== Translation machinery-associated protein 16 (Tma16) in Mus musculus [Q9CR02] ==

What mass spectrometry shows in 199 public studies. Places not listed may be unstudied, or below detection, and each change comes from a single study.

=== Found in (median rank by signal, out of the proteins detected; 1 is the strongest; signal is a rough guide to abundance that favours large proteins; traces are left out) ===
* fetal liver HSPCs — no. 960 of 3800 (1 study)
* hepatoma cells — no. 1600 of 8600 (1 study)
* marginal zone B cells — no. 1600 of 4900 (1 study)
* splenic marginal zone B cells — no. 1600 of 4900 (1 study)
* ML-1 cells — no. 1900 of 7000 (1 study)
* retinal progenitor cells — no. 1600 of 4700 (1 study)
* somites — no. 2200 of 7500 (1 study)
* quadriceps muscle — no. 1600 of 4000 (1 study)
* leukemia stem cells — no. 2000 of 6100 (2 studies, 1700 to 2300)
* anterior presomitic mesoderm — no. 2200 of 7500 (1 study)
* pluripotent stem cells — no. 2200 of 7000 (1 study)
* neural stem cells — no. 2200 of 6000 (2 studies, 1600 to 2800)
* Neuro-2a cells — no. 2400 of 6900 (3 studies, 1800 to 3500)
* Ba/F3 cells — no. 2200 of 5700 (1 study)
* posterior presomitic mesoderm — no. 2500 of 7400 (1 study)
* pancreatic cancer organoids — no. 2100 of 5100 (1 study)
* Th17 cells — no. 2300 of 6000 (1 study)
* LLC cells — no. 2200 of 5500 (1 study)
* embryonic stem cells — no. 2100 of 5000 (24 studies, middle half 1800 to 2600)
* pre-B cells — no. 1700 of 3100 (1 study)
* RAW264.7 cells (Mus musculus with Streptococcus suis) — no. 1700 of 2800 (1 study)
* CD8+ T cells — no. 2600 of 6700 (12 studies, middle half 2000 to 3100)
* Hepa 1-6 cells — no. 2500 of 6100 (2 studies, 1500 to 3500)
* pancreatic cancer cells — no. 2700 of 7100 (1 study)
* immortalized bone marrow-derived macrophages — no. 2300 of 5100 (3 studies, 1700 to 3300)
* BMA3.1A7 cells — no. 2400 of 5500 (1 study)
* spermatogonia — no. 2800 of 7300 (1 study)
* B cells — no. 2800 of 6800 (2 studies, 2700 to 2900)
* E0771 cells — no. 2600 of 6000 (1 study)
* embryonic fibroblasts — no. 2700 of 6500 (12 studies, middle half 2000 to 4000)
* lung fibroblasts — no. 2800 of 7100 (1 study)
* B16-F10 cells — no. 2900 of 7400 (1 study)
* spermatocytes — no. 2900 of 7000 (1 study)
* lineage-negative bone marrow cells — no. 2200 of 4000 (1 study)
* microglia — no. 2900 of 7000 (3 studies, 1000 to 4800)
* IMG microglial cells — no. 3100 of 7700 (2 studies)
* gastruloids — no. 2500 of 5000 (1 study)
* CGR8 cells — no. 2800 of 6000 (1 study)
* BV-2 cells — no. 2800 of 6200 (3 studies, 1300 to 3000)
* NIH-3T3 cells — no. 2700 of 5700 (5 studies, 2400 to 3200)
* muscle stem cells — no. 3000 of 6900 (1 study)
* preMegE bone marrow progenitors — no. 2400 of 4200 (1 study)
* preCFU-E bone marrow progenitors — no. 2500 of 4400 (1 study)
* Hoxb8 progenitor cells — no. 2600 of 4800 (1 study)
* lymph node T cells — no. 3100 of 7000 (1 study)
* CD4+ T cells — no. 3200 of 7100 (5 studies, 2000 to 4600)
* naive CD8+ T cells — no. 2600 of 4700 (2 studies, 2100 to 3000)
* activated B cells — no. 3300 of 7800 (2 studies, 2000 to 4700)
* spleen B cells — no. 2900 of 5900 (2 studies, 2500 to 3300)
* pancreatic epithelial cells — no. 2800 of 5400 (1 study)
* femur — no. 3000 of 6200 (1 study)
* head — no. 2900 of 5800 (1 study)
* embryo head — no. 3300 of 7400 (1 study)
* skeletal muscle — no. 2400 of 3700 (1 study)
* T-cell blasts — no. 2500 of 4100 (1 study)
* embryo — no. 3000 of 5700 (1 study)
* spinal cord stem cell cultures — no. 3500 of 7700 (1 study)
* hematopoietic progenitor cells — no. 3300 of 6600 (1 study)
* B16 cells — no. 3000 of 5600 (1 study)
* cortical neurons (Mus musculus with West Nile virus) — no. 2900 of 4800 (1 study)
* colon epithelial cells — no. 3300 of 6200 (2 studies, 2800 to 3800)
* blastocyst — no. 3000 of 5100 (2 studies, 2800 to 3200)
* immortalized macrophages — no. 3000 of 4900 (1 study)
* round spermatids — no. 3300 of 6100 (2 studies, 3200 to 3400)
* mIMCD-3 cells — no. 2900 of 4700 (1 study)
* lung neutrophils — no. 2800 of 4200 (1 study)
* J774A.1 cells — no. 3400 of 5900 (1 study)
* LM3 cells — no. 3300 of 5800 (1 study)
* T cells — no. 3600 of 6800 (2 studies, 3000 to 4200)
* bone marrow neutrophils — no. 2900 of 4200 (1 study)
* diaphragm — no. 3500 of 6100 (1 study)
* liver — no. 3600 of 6500 (8 studies, middle half 3000 to 4800)
* spleen — no. 4100 of 8200 (6 studies, 2500 to 5000)
* RAW264.7 cells — no. 3300 of 5300 (3 studies, 2600 to 3600)
* peritoneal mast cells — no. 3100 of 4700 (1 study)
* small cell lung cancer cells — no. 3500 of 5700 (1 study)
* heart — no. 3200 of 4900 (1 study)
* cortical GFP-negative cells — no. 3100 of 4700 (1 study)
* blood progenitor cells — no. 4200 of 8300 (1 study)
* activated splenocytes — no. 3300 of 5000 (1 study)
* testis — no. 4400 of 8900 (2 studies, 4200 to 4700)
* forebrain — no. 4100 of 7600 (1 study)
* mast cells — no. 3900 of 6600 (1 study)
* paw skin — no. 4000 of 6900 (2 studies, 3800 to 4200)
* splenic red pulp macrophages — no. 3900 of 6400 (1 study)
* forearm bone — no. 3800 of 6400 (1 study)
* soleus muscle — no. 3300 of 4800 (1 study)
* retina — no. 3700 of 5800 (3 studies, 2600 to 4200)
* liver sinusoidal endothelial cells — no. 3900 of 6500 (1 study)
* striatum — no. 4700 of 8800 (1 study)
* NSC-34 cells — no. 4000 of 6300 (1 study)
* MutuDC cells — no. 4000 of 6400 (1 study)
* cytotoxic T cells — no. 4100 of 6700 (4 studies, 3900 to 4200)
* cortical neurons — no. 4200 of 7000 (2 studies, 3100 to 5400)
* neural retina — no. 4000 of 6200 (2 studies, 3400 to 4600)
* bone marrow inflammatory monocytes — no. 4200 of 6700 (1 study)
* bone marrow-derived macrophages — no. 4100 of 6400 (4 studies, 3700 to 4200)
* lung adenocarcinoma cells — no. 3900 of 5500 (1 study)
* pancreas — no. 4700 of 7900 (1 study)
* colon epithelium (Mus musculus with Citrobacter rodentium) — no. 4200 of 6300 (1 study)
* fibroblasts — no. 4700 of 7900 (1 study)
* N9 microglia — no. 4300 of 6300 (1 study)
* thymus — no. 4800 of 7900 (2 studies, 4100 to 5500)
* kidney — no. 4600 of 6800 (3 studies, 3900 to 7200)
* neuroblastoma tumor — no. 5000 of 8200 (2 studies, 4100 to 6000)
* ovary — no. 5000 of 7900 (1 study)
* spinal cord macrophages — no. 5200 of 8400 (1 study)
* hepatocytes — no. 4900 of 7600 (3 studies, 1900 to 5300)
* Th2 cells — no. 4900 of 7200 (1 study)
* visceral adipose tissue — no. 5600 of 8700 (1 study)
* brown adipose tissue — no. 5400 of 7900 (1 study)
* brain — no. 6000 of 9400 (1 study)
* primary neurons — no. 6100 of 9200 (1 study)

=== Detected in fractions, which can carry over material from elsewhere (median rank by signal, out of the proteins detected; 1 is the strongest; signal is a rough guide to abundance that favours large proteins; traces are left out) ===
* embryonic stem cells, chromatin — no. 470 of 2900 (3 studies, 370 to 800)
* embryonic stem cells, nucleus — no. 910 of 5400 (2 studies, 680 to 1100)
* stem cells, chromatin — no. 870 of 4300 (1 study)
* pluripotent stem cells, chromatin — no. 1300 of 5600 (1 study)

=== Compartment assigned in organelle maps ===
* nucleus — liver

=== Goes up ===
* 8-cell embryo vs 4-cell embryo, in mouse oocytes and preimplantation embryos: 2-fold (n=3)
* LPS + IL-4 stimulation vs naive, in primary B cells from mouse lymph nodes, activated in culture: 1.5-fold (n=3)
* activated vs naive, in primary B cells from mouse lymph nodes: 2.2-fold (n=3)
* LPS and IL-4 (24 h) vs naive, in CD19+ B cells sorted from lymph nodes of adult C57BL/6 mice: 1.8-fold (n=3)
* anti-CD40 (40 h) vs naive, in B cells purified from lymph nodes of adult C57BL/6 mice: 1.9-fold (n=3)
* anti-IgM (40 h) vs naive, in B cells purified from lymph nodes of adult C57BL/6 mice: 2.1-fold (n=3)
* anti-IgM + anti-CD40 (40 h) vs naive, in B cells purified from lymph nodes of adult C57BL/6 mice: 2.7-fold (n=3)
* anti-IgM + anti-CD40 + IL-4 (40 h) vs naive, in B cells purified from lymph nodes of adult C57BL/6 mice: 2.2-fold (n=3)
* anti-IgM + IL-4 (40 h) vs naive, in B cells purified from lymph nodes of adult C57BL/6 mice: 1.6-fold (n=3)
* blastocyst vs full-grown oocyte, in blastocysts from C57BL/6J female x PWK/PhJ male mice, cultured in vitro from 8-cell embryos vs full-grown oocytes of C57BL/6J female mice: quantified only in Blastocyst (n=2)
* LPS (48 h) vs untreated, wild type, in bone marrow-derived macrophages from mice: 11-fold (n=3)
* CD3/CD28 activation for 24 h vs non-stimulated, empty vector, in primary CD4+ T cells from mice transduced with an empty vector: 1.6-fold (n=4)
* CD3/CD28 activation for 48 h vs non-stimulated, empty vector, in primary CD4+ T cells from mice transduced with an empty vector: 1.8-fold (n=4)
* day 3 vs day 0 of reprogramming, wild-type, in mouse embryonic fibroblasts and early iPSC colonies during reprogramming with Yamanaka factors: 2-fold (n=3)
* day 3 vs day 0 of reprogramming, CYLD-deficient, in mouse embryonic fibroblasts and early iPSC colonies during reprogramming with Yamanaka factors: 1.6-fold (n=3)
* 2iL to serum/LIF for 3 days vs 2iL, in mouse E14Tg2a embryonic stem cells: 1.6-fold (n=3)
* medium from Atg7 knockout adipocytes vs medium from wild type adipocytes, both on high-fat diet, in medium conditioned for 24 h by gonadal white adipose tissue adipocytes from high-fat-diet-fed mice: 2.5-fold (n=4)
* LPS (24 h) vs untreated, in wild type cells, in immortalized adult-derived mouse microglial (IMG) cells: 1.9-fold (n=3)
* LPS (24 h) vs untreated, in Kdm5b knockout cells, in immortalized adult-derived mouse microglial (IMG) cells: 1.7-fold (n=3)
* LPS (24 h) vs untreated, in immortalized mouse macrophages (wild type): 2.8-fold (n=3)
* LPS (6 h) vs untreated, in MARCKS knockout cells, in immortalized mouse macrophages with CRISPR MARCKS knockout: 1.8-fold (n=3)
* LPS (24 h) vs untreated, in MARCKS knockout cells, in immortalized mouse macrophages with CRISPR MARCKS knockout: 2.6-fold (n=3)
* wild-type Citrobacter rodentium infection vs uninfected, in intestinal epithelial cells isolated from the colon of mice: 1.4-fold (n=2)
* Neisseria OMVs (50 µg/mL, 24 h) vs PBS, in mouse macrophages in culture: 4.5-fold (n=3)
* LPS (100 ng/ml, 24 h) vs untrained, in macrophages differentiated in culture from mouse Hoxb8 progenitors with M-CSF: 2.7-fold (n=4)
* low arginine vs normal arginine medium, both with DMSO, in mouse MBEC4 brain microvascular endothelial cells: 1.7-fold (n=3)
* low arginine vs normal arginine medium, both with GCN2iB, in mouse MBEC4 brain microvascular endothelial cells: 1.5-fold (n=3)
* Ndufs4 knockout vs non-targeting control, in allograft tumors of mouse melanoma cells grown in C57BL/6 mice: 1.5-fold (n=4)

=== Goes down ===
* 4 weeks vs 1 week of age, in brain of C57BL/6J mice: 3.6-fold (n=9)
* 2i + LIF medium vs serum + LIF medium, in chromatin purified by SPACE from 46C mouse embryonic stem cells: 1.6-fold (n=2)
* differentiated enterocyte-like state (Wnt inhibition with IWP-2) vs crypt-like state (Wnt stimulation with CHIR99021), in mini-gut organoids grown from mouse Lgr5+ intestinal stem cells in Matrigel: 1.9-fold (n=3)
* differentiated (Wnt inhibition, IWP-2) vs crypt-like (Wnt stimulation, CHIR99021), in mini-gut organoids grown in Matrigel from mouse Lgr5+ intestinal stem cells: 1.9-fold (n=3)
* 450 mOsm/l medium vs 350 mOsm/l control, both at 37 °C, in quiescent primary lung fibroblasts from mice, grown to confluence in culture: 1.5-fold (n=2)
* IgE and IL-33 vs untreated, in cultured primary mouse mast cells: 1.6-fold (n=4)
* IL-4 and IL-33 vs untreated, in cultured primary mouse mast cells: 2-fold (n=4)
* IgE, IL-4 and IL-33 vs untreated, in cultured primary mouse mast cells: 3-fold (n=4)

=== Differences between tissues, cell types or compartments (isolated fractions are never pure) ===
* GFP-positive vs reporter-negative cells, in FACS-sorted cells from mouse embryonic stem cell-derived gastruloids: 1.6-fold lower (n=3)
* RFP-positive vs reporter-negative cells, in FACS-sorted cells from mouse embryonic stem cell-derived gastruloids: 2.3-fold lower (n=3)